## Methanococcus maripaludis argB, Acetylglutamate kinase

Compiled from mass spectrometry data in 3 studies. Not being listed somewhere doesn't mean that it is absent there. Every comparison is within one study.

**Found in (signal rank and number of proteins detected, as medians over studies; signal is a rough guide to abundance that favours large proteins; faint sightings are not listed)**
* cultured cells (Methanococcus maripaludis with Desulfovibrio vulgaris) [no. 770 of 3000 (1 study)]
* cultured cells [no. 400 of 730 (3 studies, 310 to 480)]

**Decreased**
* HR2 coculture sample 1000 vs ancestral coculture [syntrophic coculture of Methanococcus maripaludis and Desulfovibrio vulgaris]: 2.1-fold (n=5)